HUWE1 (E3 ubiquitin-protein ligase HUWE1), Bos taurus

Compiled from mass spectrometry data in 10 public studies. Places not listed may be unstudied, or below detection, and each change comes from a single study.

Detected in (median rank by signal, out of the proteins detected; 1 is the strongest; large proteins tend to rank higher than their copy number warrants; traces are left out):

• arcuate nucleus | no. 220 of 4300 (1 study)
• kidney | no. 440 of 5200 (1 study)
• rumen epithelium | no. 460 of 3000 (1 study)
• anterior pituitary | no. 610 of 3800 (1 study)
• testis | no. 830 of 4400 (1 study)
• MDBK cells | no. 1000 of 3100 (1 study)
• MDBK cells (Bos taurus with Caprine alphaherpesvirus 1) | no. 1000 of 3100 (1 study)
• peripheral blood lymphocytes | no. 1000 of 1900 (1 study)
• submandibular gland | no. 1400 of 3100 (1 study)
• granulosa cells | no. 2100 of 4100 (1 study)

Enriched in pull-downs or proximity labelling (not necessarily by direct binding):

• anti-alpha4s pull-down vs OX8 control antibody pull-down, in immunoprecipitates from bovine testis: 6x (n=4)